## A0A087WT57 – Uncharacterized protein, Homo sapiens

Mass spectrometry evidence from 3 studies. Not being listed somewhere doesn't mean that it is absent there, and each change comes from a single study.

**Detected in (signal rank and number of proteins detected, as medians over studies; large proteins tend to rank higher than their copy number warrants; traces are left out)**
- MAST109 cells | #4000 of 8700 (1 study)
- Mast97 cells | #4000 of 8700 (1 study)
- SH-SY5Y cells | #4500 of 8700 (1 study)
- hepatocytes | #3500 of 5100 (1 study)
- KCNR cells | #4900 of 8700 (1 study)

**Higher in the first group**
- CTCF degradation by IAA (48 h) vs untreated — human SEM B-cell acute lymphoblastic leukemia cells carrying an auxin-inducible degron on CTCF — 1.4-fold (n=3)